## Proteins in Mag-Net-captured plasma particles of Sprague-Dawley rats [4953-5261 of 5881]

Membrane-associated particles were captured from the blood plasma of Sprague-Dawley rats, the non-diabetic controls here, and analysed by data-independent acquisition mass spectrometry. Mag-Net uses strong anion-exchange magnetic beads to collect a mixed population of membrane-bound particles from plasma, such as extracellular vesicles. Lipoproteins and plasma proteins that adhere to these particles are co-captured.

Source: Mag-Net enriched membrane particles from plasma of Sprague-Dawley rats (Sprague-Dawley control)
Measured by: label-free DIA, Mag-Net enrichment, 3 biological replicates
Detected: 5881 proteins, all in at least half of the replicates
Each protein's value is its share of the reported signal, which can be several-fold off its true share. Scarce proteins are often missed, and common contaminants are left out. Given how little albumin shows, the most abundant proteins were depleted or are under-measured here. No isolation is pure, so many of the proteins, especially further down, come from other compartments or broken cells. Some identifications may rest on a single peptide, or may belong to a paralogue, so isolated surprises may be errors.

Gene name,Accession,Protein,Abundance (ppm),Detected in
Tmem214,A1L1L2,Transmembrane protein 214,2.9,3/3
Gaa,Q6P7A9,Lysosomal alpha-glucosidase,2.9,2/3
Fbxo25,Q641X7,F-box only protein 25,2.9,3/3
Trim21,D4ACF2,RING-type E3 ubiquitin transferase,2.9,3/3
Rnaset2-ps1,A0A8I5ZMB4,Ribonuclease T2,2.9,3/3
Akr7a3,P38918,Aldo-keto reductase family 7 member A3,2.9,2/3
Dbn1,Q07266,Drebrin,2.9,3/3
Lage3,D3ZPW6,Uncharacterized protein,2.9,3/3
Ipo13,Q9JM04,Importin-13,2.9,3/3
Mtmr6,A0A0G2JXT6,"Phosphatidylinositol-3,5-bisphosphate 3-phosphatase MTMR6",2.8,3/3
Cadps2,A0A8I6ASE4,Calcium dependent secretion activator 2,2.8,3/3
Prkcb,P68403,Protein kinase C beta type,2.8,3/3
Esm1,P97682,Endothelial cell-specific molecule 1,2.8,3/3
Mtres1,A0A8I6A8Y4,Mitochondrial transcription rescue factor 1,2.8,3/3
Ciao3,Q5BK18,Cytosolic iron-sulfur assembly component 3,2.8,3/3
Plp2,Q6P742,Proteolipid protein 2,2.8,3/3
Pex3,Q9JJK4,Peroxisomal biogenesis factor 3,2.8,3/3
Mmp28,A1EC81,Matrix metallopeptidase 28,2.8,3/3
Gna12,Q63210,Guanine nucleotide-binding protein subunit alpha-12,2.8,3/3
Cd69,A0A8I6G1Q9,Cd69 molecule,2.8,2/3
Tial1,A0A8I6GIU6,Tia1 cytotoxic granule-associated RNA binding protein-like 1,2.8,3/3
Upf3a,F7F115,"UPF3A, regulator of nonsense mediated mRNA decay",2.8,3/3
Abcc5,Q9QYM0,ATP-binding cassette sub-family C member 5,2.8,3/3
Ecd,D3ZA55,Ecdysoneless cell cycle regulator,2.8,3/3
Gid8,Q6YDN8,GID complex subunit 8 homolog,2.8,3/3
Mrps25,Q4QR80,Small ribosomal subunit protein mS25,2.8,3/3
Adam15,Q9QYV0,Disintegrin and metalloproteinase domain-containing protein 15,2.8,3/3
Bpgm,Q6P6G4,Phosphoglycerate mutase,2.8,3/3
Gsg1l,D3ZK93,Germ cell-specific gene 1-like protein,2.8,3/3
Fzd8,Q498S8,Frizzled-8,2.8,3/3
Osbpl2,Q5BK47,Oxysterol-binding protein,2.8,3/3
Rmnd5a,D3ZWU9,RING-type E3 ubiquitin transferase,2.8,3/3
Q5XII8,Q5XII8,Protein C1orf43 homolog,2.8,3/3
Asb6,A0A8I6ANG1,Ankyrin repeat and SOCS box-containing 6,2.8,3/3
Hgsnat,A0A8I6AE78,Heparan-alpha-glucosaminide N-acetyltransferase,2.8,2/3
Rmnd1,E9PU34,Required for meiotic nuclear division 1 homolog,2.8,3/3
Stard13,D3ZU63,StAR-related lipid transfer domain containing 13,2.8,3/3
Aff1,D3ZBU5,"AF4/FMR2 family, member 1",2.8,3/3
Rhbdd2,D3ZQG3,Rhomboid domain containing 2,2.8,3/3
Adamdec1,D3ZW34,"ADAM-like, decysin 1",2.8,3/3
Mrps31,B0BN56,Small ribosomal subunit protein mS31,2.8,3/3
Acp5,P29288,Tartrate-resistant acid phosphatase type 5,2.8,3/3
Tbl1xr1,D3ZNF4,TBL1X receptor 1,2.7,3/3
Rmdn2,Q498D5,Regulator of microtubule dynamics protein 2,2.7,3/3
Nrcam,P97686,Neuronal cell adhesion molecule,2.7,3/3
Septin8,B0BNF1,Septin-8,2.7,3/3
Haus2,A0A8J8YP33,Similar to Centrosomal protein of 27 kDa (Cep27 protein),2.7,3/3
Akt1,P47196,RAC-alpha serine/threonine-protein kinase,2.7,3/3
Gstm5,Q9Z1B2,Glutathione S-transferase Mu 5,2.7,3/3
Tcea1,Q4KLL0,Transcription elongation factor A protein 1,2.7,3/3
Hcfc1,D3ZN95,Host cell factor 1,2.7,3/3
Zfyve16,D4ADF6,Zinc finger FYVE-type containing 16,2.7,3/3
Fah,P25093,Fumarylacetoacetase,2.7,3/3
Mrps22,Q0D2L2,Mitochondrial ribosomal protein S22,2.7,3/3
Srp9,D4A511,Signal recognition particle 9 kDa protein,2.7,3/3
ENSRNOG00000069444,A0A8I6GKC8,Ig-like domain-containing protein,2.7,2/3
Hyal1,Q76HN1,Hyaluronidase-1,2.7,3/3
Tp53bp1,F1M842,Tumor protein p53 binding protein 1,2.7,3/3
Bmp10,Q4AEG6,Bone morphogenetic protein 10,2.7,3/3
Sppl2a,A0A0G2JYA3,Signal peptide peptidase-like 2A,2.7,3/3
Fbxl4,B1WBR8,F-box and leucine-rich repeat protein 4,2.7,3/3
LOC100362814,A0A8I6GJS5,RIKEN cDNA D430041D05 gene,2.7,3/3
Irs2,F1MAL5,Insulin receptor substrate 2,2.7,3/3
Aldh7a1,Q64057,Alpha-aminoadipic semialdehyde dehydrogenase,2.7,3/3
Plscr1,P58195,Phospholipid scramblase 1,2.7,2/3
Nit1,Q7TQ94,Deaminated glutathione amidase,2.7,3/3
Txndc15,Q5BJT4,Thioredoxin domain-containing protein 15,2.7,3/3
Pik3ca,A0A0G2K344,"Phosphatidylinositol 4,5-bisphosphate 3-kinase catalytic subunit alpha isoform",2.7,3/3
Myo9a,Q9Z1N3,Unconventional myosin-IXa,2.7,3/3
Ppih,A0A8I5ZMT9,Peptidyl-prolyl cis-trans isomerase,2.7,3/3
Clip1,Q9JK25,CAP-Gly domain-containing linker protein 1,2.7,3/3
Lrrc40,G3V7I7,Leucine rich repeat containing 40,2.7,3/3
Szrd1,Q5XIA2,SUZ RNA-binding domain-containing,2.7,3/3
Cdc42ep4,B1WC33,CDC42 effector protein 4,2.7,3/3
Ppp2r5d,A0A8I6A6K6,Serine/threonine-protein phosphatase 2A 56 kDa regulatory subunit,2.7,3/3
Cemip2,A0A0G2JZA7,hyaluronoglucosaminidase,2.7,3/3
Sncaip,D3ZWQ5,"Synuclein, alpha interacting protein",2.7,3/3
Nfatc3,A0A0G2JTY4,"Nuclear factor of activated T-cells, cytoplasmic 3",2.7,3/3
Rpl4-ps1,A0A8I6ASF5,Similar to 60S ribosomal protein L4 (L1),2.7,3/3
R3hcc1,F1LZB0,R3H domain and coiled-coil containing 1,2.7,3/3
Slc25a19,Q6AYL0,Mitochondrial thiamine pyrophosphate carrier,2.7,3/3
ENSRNOG00000065181,A0A8I6AP25,Ig-like domain-containing protein,2.7,3/3
Kctd7,B1WC97,BTB/POZ domain-containing protein KCTD7,2.7,3/3
Ncoa4,A0A8I6A3B1,Nuclear receptor coactivator 4,2.7,3/3
Dennd1c,M0RBQ8,DENN/MADD domain containing 1C,2.7,3/3
Agtpbp1,G3V8G1,tubulin-glutamate carboxypeptidase,2.7,3/3
Hamp,Q99MH3,Hepcidin,2.7,3/3
Ndufaf5,B2GV71,"Arginine-hydroxylase NDUFAF5, mitochondrial",2.7,3/3
Tgfbrap1,A0A8I6APH2,"Transforming growth factor, beta receptor associated protein 1",2.6,3/3
Dnase1l1,Q2QDE7,Deoxyribonuclease-1-like 1,2.6,3/3
Mrpl18,B2RZ57,Mitochondrial ribosomal protein L18,2.6,3/3
Zfpm1,D4A168,"Zinc finger protein, multitype 1",2.6,3/3
Cep350,D3ZCA4,Centrosomal protein 350,2.6,3/3
Smox,B1WBU6,Spermine oxidase,2.6,3/3
Nucks1,Q9EPJ0,Nuclear ubiquitous casein and cyclin-dependent kinase substrate 1,2.6,3/3
Dnajc25,Q5BJW9,DnaJ homolog subfamily C member 25,2.6,3/3
Nek3,D3ZTD6,NIMA-related kinase 3,2.6,3/3
Cyp2c11,P08683,Cytochrome P450 2C11,2.6,2/3
Ttc4,A0A140UHY1,Tetratricopeptide repeat domain 4,2.6,3/3
Slc25a32,B2GV53,Solute carrier family 25 member 32,2.6,3/3
ENSRNOG00000064132,A0A8I5YBS8,Uncharacterized protein,2.6,3/3
Crip1,P63255,Cysteine-rich protein 1,2.6,3/3
Itgal,F1LP44,Integrin subunit alpha L,2.6,3/3
Hhip,D3ZGL3,Hedgehog-interacting protein,2.6,3/3
Gip,Q06145,Gastric inhibitory polypeptide,2.6,3/3
Clcn6,D4A3H5,Chloride channel protein,2.6,2/3
Lcn12,B3EY83,Epididymal-specific lipocalin-12,2.6,3/3
Slc26a2,O70531,Sulfate transporter,2.6,3/3
Bpifb4,Q05704,BPI fold-containing family B member 4,2.6,3/3
Pigk,Q5XIP2,GPI-anchor transamidase,2.6,3/3
Ppp1r14b,Q8K3F3,Protein phosphatase 1 regulatory subunit 14B,2.6,3/3
Sumf1,D4A7I8,Sulfatase modifying factor 1,2.6,3/3
Pigh,D4A0Z0,"Phosphatidylinositol glycan anchor biosynthesis, class H",2.6,3/3
Slc29a3,Q80WK7,Equilibrative nucleoside transporter 3,2.6,3/3
Pcdh3,Q63418,Protocadherin-3,2.6,3/3
Ahcyl2,D3ZWL6,Adenosylhomocysteinase-like 2,2.6,2/3
Suco,Q710E6,SUN domain-containing ossification factor,2.6,3/3
Q5U2Q3,Q5U2Q3,Ester hydrolase C11orf54 homolog,2.6,3/3
Mapkap1,Q6AYF1,Target of rapamycin complex 2 subunit MAPKAP1,2.6,3/3
Pgs1,D4A5W8,CDP-diacylglycerol--glycerol-3-phosphate 3-phosphatidyltransferase,2.6,3/3
Tab3,F1M1D2,TGF-beta activated kinase 1/MAP3K7 binding protein 3,2.6,3/3
Ap4b1,A0A8I6A896,AP complex subunit beta,2.6,3/3
Plod2,Q811A3,"Procollagen-lysine,2-oxoglutarate 5-dioxygenase 2",2.6,3/3
Aldob,P00884,Fructose-bisphosphate aldolase B,2.6,3/3
Pgap1,Q765A7,GPI inositol-deacylase,2.6,3/3
Mov10,D3ZUC2,RNA helicase,2.6,3/3
Mttp,D4A1W8,Microsomal triglyceride transfer protein large subunit,2.6,3/3
Xiap,Q9R0I6,E3 ubiquitin-protein ligase XIAP,2.6,2/3
Leng9,A0A8I5ZW03,Leukocyte receptor cluster member 9,2.6,3/3
Alg9,D3ZCW5,Mannosyltransferase,2.6,3/3
Mcm5,E9PTS4,DNA replication licensing factor MCM5,2.6,3/3
As3mt,Q8VHT6,Arsenite methyltransferase,2.6,3/3
Rubcn,A0A0G2K687,Rubicon autophagy regulator,2.6,3/3
Rb1,P33568,Retinoblastoma-associated protein,2.6,3/3
Mpv17,Q5BK62,Mitochondrial inner membrane protein Mpv17,2.6,3/3
Plaur,P49616,Urokinase plasminogen activator surface receptor,2.6,3/3
Fitm2,D3ZWT2,Fat storage-inducing transmembrane protein 2,2.6,3/3
C2h1orf52,A0A8I6AL75,Similar to RIKEN cDNA 2410004B18,2.5,3/3
Rnf135,Q5M929,E3 ubiquitin-protein ligase RNF135,2.5,3/3
Mrpl23,Q63750,Large ribosomal subunit protein uL23m,2.5,3/3
Plbd1,Q5U2V4,Phospholipase B-like 1,2.5,3/3
Mrpl55,A0A8I5ZK26,Mitochondrial ribosomal protein L55,2.5,3/3
Pld1,P70496,Phospholipase D1,2.5,3/3
Ccm2l,A0A8I5ZSU2,CCM2 like scaffold protein,2.5,3/3
Asah2,Q91XT9,Neutral ceramidase,2.5,3/3
Trappc2b,D3ZVF4,Trafficking protein particle complex subunit 2B,2.5,3/3
Sbk1,Q9Z335,Serine/threonine-protein kinase SBK1,2.5,3/3
Haus4,Q6AYC0,"HAUS augmin-like complex, subunit 4",2.5,3/3
Gkn2,Q29TV8,Gastrokine-2,2.5,3/3
Trim3,O70277,Tripartite motif-containing protein 3,2.5,3/3
Slc25a51,Q52KK3,Mitochondrial nicotinamide adenine dinucleotide transporter SLC25A51,2.5,3/3
Cav2,Q2IBC5,Caveolin-2,2.5,3/3
C1qtnf1,Q5XIG2,Complement C1q tumor necrosis factor-related protein 1,2.5,3/3
Appl2,B4F779,DCC-interacting protein 13-beta,2.5,3/3
Paip2,Q6AXZ0,Polyadenylate-binding protein-interacting protein 2,2.5,3/3
Myom2,G3V7K1,Myomesin 2,2.5,3/3
Cntfr,Q08406,Ciliary neurotrophic factor receptor subunit alpha,2.5,3/3
Galt,P43424,Galactose-1-phosphate uridylyltransferase,2.5,3/3
Mrpl45,D4A104,Mitochondrial ribosomal protein L45,2.5,3/3
Colec12,Q4V885,Collectin-12,2.5,3/3
B0BNC9,B0BNC9,Quinone oxidoreductase-like protein 2,2.5,3/3
Lrrc15,Q8R5M3,Leucine-rich repeat-containing protein 15,2.5,3/3
Abl2,F1M0N1,Tyrosine-protein kinase,2.5,3/3
Prpf19,Q9JMJ4,Pre-mRNA-processing factor 19,2.5,3/3
Chsy3,M0R6S5,Hexosyltransferase,2.5,3/3
Nmt2,A0A8I5ZWZ4,Glycylpeptide N-tetradecanoyltransferase,2.5,3/3
Ppp2r3a,D3ZLD7,"Protein phosphatase 2, regulatory subunit B'', alpha",2.5,3/3
Dcp2,A0A0G2QC37,Decapping mRNA 2,2.5,3/3
Tmem181,A0A8I6GD86,Transmembrane protein 181,2.5,3/3
Lrp6,A0A0G2K0H3,Low-density lipoprotein receptor-related protein,2.5,3/3
Gnpnat1,B1H249,Glucosamine 6-phosphate N-acetyltransferase,2.5,2/3
Pde4a,P54748,"3',5'-cyclic-AMP phosphodiesterase 4A",2.5,3/3
Il17ra,D4A740,Interleukin 17 receptor A,2.5,2/3
Hspb1,P42930,Heat shock protein beta-1,2.5,3/3
Myo1f,D4A7X9,Myosin IF,2.5,3/3
Rab3c/Rab3b,P62824,Ras-related protein Rab-3C,2.5,3/3
ENSRNOG00000067259,A0A8I6AHR8,Ig-like domain-containing protein,2.5,2/3
Ctbp2,Q9EQH5,C-terminal-binding protein 2,2.5,3/3
Parg,Q9QYM2,Poly(ADP-ribose) glycohydrolase,2.5,3/3
Synj1,Q62910,Synaptojanin-1,2.5,3/3
Fgd4,O88387,"FYVE, RhoGEF and PH domain-containing protein 4",2.5,3/3
Il36g,F7FNC4,"Interleukin 36, gamma",2.5,3/3
Tbc1d10a,F7EVS3,"TBC1 domain family, member 10a",2.5,3/3
Cln3,F7F0I2,Battenin,2.5,3/3
Lfng,Q924T4,"Beta-1,3-N-acetylglucosaminyltransferase lunatic fringe",2.5,3/3
Emilin3,D3ZQ65,Elastin microfibril interfacer 3,2.5,3/3
Bhmt,O09171,Betaine--homocysteine S-methyltransferase 1,2.5,3/3
Gstt2,P30713,Glutathione S-transferase theta-2,2.5,3/3
Txndc16,D3ZQK4,Thioredoxin domain containing 16,2.5,3/3
Mtrr,Q498R1,Methionine synthase reductase,2.5,3/3
Isca1,Q80W96,"Iron-sulfur cluster assembly 1 homolog, mitochondrial",2.4,3/3
Pkp1,D3ZY51,Plakophilin 1,2.4,3/3
Rpa3,D4A845,Replication protein A3,2.4,3/3
Hars2,F1M9C9,histidine--tRNA ligase,2.4,3/3
Dbi,P11030,Acyl-CoA-binding protein,2.4,2/3
Btbd9,Q5PQR3,BTB/POZ domain-containing protein 9,2.4,3/3
Ramp1,Q9JJ74,Receptor activity-modifying protein 1,2.4,3/3
Zdhhc16,A0A8I6G4A8,Palmitoyltransferase,2.4,3/3
Eif4enif1,D4ACF1,Eukaryotic translation initiation factor 4E nuclear import factor 1,2.4,3/3
Cln6,D3ZZ46,"CLN6, transmembrane ER protein",2.4,3/3
Zdhhc15,Q2TGJ4,Palmitoyltransferase ZDHHC15,2.4,3/3
Klhl13,F1LM44,Kelch-like family member 13,2.4,3/3
Fpgt,A0A0G2K0C0,Fucose-1-phosphate guanylyltransferase,2.4,3/3
Exosc5,F1LSX7,Exosome component 5,2.4,3/3
Dhx30,Q5BJS0,ATP-dependent RNA helicase DHX30,2.4,3/3
Mars2,D4A9V7,"Methionine--tRNA ligase, mitochondrial",2.4,3/3
Crppa,Q5S6T3,D-ribitol-5-phosphate cytidylyltransferase,2.4,2/3
Xpnpep3,B5DEQ3,Xaa-Pro aminopeptidase 3,2.4,3/3
Sema3g,F1LNH0,Semaphorin 3G,2.4,2/3
Slc25a25,Q8K3P6,Mitochondrial adenyl nucleotide antiporter SLC25A25,2.4,3/3
Csgalnact2,D4A5Z0,Hexosyltransferase,2.4,3/3
Dcun1d3,Q4V8B2,DCN1-like protein 3,2.4,3/3
Adck5,G3V9I7,AarF domain containing kinase 5,2.4,3/3
Pigt,A0A8I6GIH3,"Phosphatidylinositol glycan anchor biosynthesis, class T",2.4,3/3
Txndc12,Q498E0,Thioredoxin domain-containing protein 12,2.4,3/3
Kpna5,Q56R16,Importin subunit alpha-6,2.4,3/3
Dnajb4,Q5XIP0,DnaJ heat shock protein family (Hsp40) member B4,2.4,3/3
Rnf34,Q6AYH3,E3 ubiquitin-protein ligase RNF34,2.4,3/3
Mcfd2,Q8K5B3,Multiple coagulation factor deficiency protein 2 homolog,2.4,2/3
A1bg,Q9EPH1,Alpha-1B-glycoprotein,2.4,2/3
Coq5,Q4G064,"2-methoxy-6-polyprenyl-1,4-benzoquinol methylase, mitochondrial",2.4,3/3
Mrpl39,M0R6J0,Mitochondrial ribosomal protein L39,2.4,3/3
Ybx1,P62961,Y-box-binding protein 1,2.4,3/3
Xpo6,G3V858,Exportin 6,2.4,3/3
Lactb2,Q561R9,Endoribonuclease LACTB2,2.4,3/3
Zfp598,D3ZR64,RING-type E3 ubiquitin transferase,2.4,3/3
Ighmbp2,Q9EQN5,DNA-binding protein SMUBP-2,2.4,3/3
Prkch,Q64617,Protein kinase C eta type,2.4,3/3
Agap1,A0A8I6AWZ3,"ArfGAP with GTPase domain, ankyrin repeat and PH domain 1",2.4,3/3
Fdxacb1,A0A8I6A0N8,Ferredoxin-fold anticodon binding domain containing 1,2.4,2/3
Rbbp5,D3ZC01,"RB binding protein 5, histone lysine methyltransferase complex subunit",2.4,3/3
Sorbs1,P84109,Sorbin and SH3 domain-containing protein 1,2.4,3/3
ENSRNOG00000068816,A0A8I6AF38,"39S ribosomal protein L50, mitochondrial",2.4,3/3
Itprip,A0A096MJ54,"Inositol 1,4,5-trisphosphate receptor interacting protein",2.4,3/3
Fstl4,A0A8I5ZYD0,Follistatin-like 4,2.4,3/3
Pfn3,M0RCP6,Profilin-3,2.4,3/3
Ptrhd1,D3ZBG6,aminoacyl-tRNA hydrolase,2.4,3/3
Tnip1,D3ZHV1,TNFAIP3 interacting protein 1,2.4,3/3
Cdkn1b,O08769,Cyclin dependent kinase inhibitor,2.4,3/3
Mtx3,D3ZNK1,Metaxin,2.4,3/3
Liph,Q32PY2,Lipase member H,2.4,3/3
Tmem63b,D4A105,Transmembrane protein 63B,2.3,3/3
Ppp1r16b,D4AA72,"Protein phosphatase 1, regulatory subunit 16B",2.3,3/3
Stau2,Q68SB1,Double-stranded RNA-binding protein Staufen homolog 2,2.3,3/3
RT1-S3,F1LQF2,"RT1 class Ib, locus S3",2.3,3/3
Slc45a4,D4ADC6,"Solute carrier family 45, member 4",2.3,3/3
Nos1ap,O54960,Carboxyl-terminal PDZ ligand of neuronal nitric oxide synthase protein,2.3,3/3
Edem2,Q6AYI8,"alpha-1,2-Mannosidase",2.3,3/3
Mettl13,A0A8I5ZV13,EEF1A lysine and N-terminal methyltransferase,2.3,3/3
Trnt1,Q4VBH2,tRNA nucleotidyl transferase 1,2.3,3/3
Snx18,D3ZZ38,Sorting nexin,2.3,3/3
Dusp23,D3ZRL3,Dual specificity phosphatase 23,2.3,3/3
Lsm14a,A0A096MJY7,LSM14A mRNA processing body assembly factor,2.3,2/3
Ncapd2,A0A0G2JWH3,Condensin complex subunit 1,2.3,3/3
Mrps5,D3ZYT2,Mitochondrial ribosomal protein S5,2.3,3/3
LOC108348617,A0A0G2K7E7,Protein transport protein Sec61 subunit gamma,2.3,3/3
Thumpd3,A0A8I6A2Z6,THUMP domain containing 3,2.3,3/3
Aox1,Q9Z0U5,Aldehyde oxidase 1,2.3,3/3
Cryz,Q6AYT0,Quinone oxidoreductase,2.3,3/3
Heca,F1M590,"Hdc homolog, cell cycle regulator",2.3,3/3
Tubgcp4,A0A8I6GK03,Gamma-tubulin complex component,2.3,2/3
Rpl28,P17702,Large ribosomal subunit protein eL28,2.3,3/3
Zfhx4,D4A3U5,Zinc finger homeobox 4,2.3,3/3
Rrm1,Q5U2Q5,Ribonucleoside-diphosphate reductase,2.3,3/3
Galnt10,Q925R7,Polypeptide N-acetylgalactosaminyltransferase 10,2.3,3/3
Cd4,P05540,T-cell surface glycoprotein CD4,2.3,3/3
Setdb1,D4A081,SET domain bifurcated histone lysine methyltransferase 1,2.3,3/3
Nme3,G3V816,Nucleoside diphosphate kinase,2.3,3/3
Rpl22l1,D3ZSF9,Ribosomal protein L22 like 1,2.3,3/3
Tjap1,A0A8I6GDP5,Tight junction associated protein 1,2.3,3/3
Stambp,Q8R424,STAM-binding protein,2.3,3/3
Hnrnpll,D4A3E1,Heterogeneous nuclear ribonucleoprotein L-like,2.3,3/3
Ndufaf3,O08776,NADH dehydrogenase [ubiquinone] 1 alpha subcomplex assembly factor 3,2.3,2/3
Ripk2,G3V783,Receptor-interacting serine/threonine-protein kinase 2,2.3,3/3
Pcdhb5,M0RC78,Protocadherin beta 5,2.3,2/3
Pcid2,F1MAF5,PCI domain-containing protein 2,2.3,3/3
Cxcl12,Q80YV8,Stromal cell-derived factor 1,2.3,3/3
Fbxo3,D4ABP9,F-box only protein 3,2.3,3/3
Nipa1,F1M5J3,NIPA magnesium transporter 1,2.2,2/3
Rpl37a,P61515,Large ribosomal subunit protein eL43,2.2,3/3
Cryab,P23928,Alpha-crystallin B chain,2.2,3/3
Ube2i,P63281,SUMO-conjugating enzyme UBC9,2.2,3/3
Clpb,Q9WTT2,Mitochondrial disaggregase,2.2,3/3
Acadsb,P70584,"Short/branched chain specific acyl-CoA dehydrogenase, mitochondrial",2.2,3/3
AABR07030729.1,A0A0G2K7M1,Glyceraldehyde-3-phosphate dehydrogenase,2.2,3/3
Rpl39,P62893,Large ribosomal subunit protein eL39,2.2,3/3
Dipk2b,D3ZCG1,Divergent protein kinase domain 2B,2.2,3/3
Col4a2,F1M6Q3,Collagen type IV alpha 2 chain,2.2,3/3
Slfn5,A0A096MK60,Schlafen family member 5,2.2,3/3
Gab1,D3ZAL7,GRB2-associated binding protein 1,2.2,3/3
Smc4,A0A8I6GK63,Structural maintenance of chromosomes protein,2.2,3/3
Aven,A0A8I6AHX5,Apoptosis and caspase activation inhibitor,2.2,3/3
Itga4,D3ZMQ3,Integrin subunit alpha 4,2.2,3/3
Lars2,A0A8I5ZU78,leucine--tRNA ligase,2.2,3/3
Ostm1,A0A8J8Y8J8,Osteoclastogenesis associated transmembrane protein 1,2.2,3/3
Dop1a,A0A8I6A0N6,DOP1 leucine zipper like protein A,2.2,3/3
Naa50,A0A8I5ZQ10,"N(alpha)-acetyltransferase 50, NatE catalytic subunit",2.2,3/3
Tnks,D3Z8Q6,Poly [ADP-ribose] polymerase,2.2,2/3
Lrpap1,Q99068,Alpha-2-macroglobulin receptor-associated protein,2.2,2/3
Plbd2,Q4QQW8,Putative phospholipase B-like 2,2.2,3/3
Reep4,Q4QQW1,Receptor expression-enhancing protein 4,2.2,2/3
Decr2,Q9Z2M4,"Peroxisomal 2,4-dienoyl-CoA reductase [(3E)-enoyl-CoA-producing]",2.2,3/3
Slc67a1,Q6AY78,Solute carrier family 22 member 18,2.2,3/3
Fcn2,P57756,Ficolin-2,2.2,2/3
Sycn,O35775,Syncollin,2.2,3/3
Cpped1,Q66H71,Serine/threonine-protein phosphatase CPPED1,2.2,3/3
Adra2a,P22909,Alpha-2A adrenergic receptor,2.2,3/3
Lztr1,B5DFI4,Leucine-zipper-like transcription regulator 1,2.2,3/3
Cluh,A0A0U1RRV5,Clustered mitochondria protein homolog,2.2,3/3